IDH3B, Isocitrate dehydrogenase in Cavia porcellus [H0VT29]

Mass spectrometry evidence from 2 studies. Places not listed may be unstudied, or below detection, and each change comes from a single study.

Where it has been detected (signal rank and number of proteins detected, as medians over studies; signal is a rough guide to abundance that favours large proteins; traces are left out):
• retina [rank 490 of 6600 (1 study)]
• sclera [rank 690 of 6100 (1 study)]
• choroid [rank 870 of 6700 (1 study)]
• cochlea [rank 720 of 1300 (1 study)]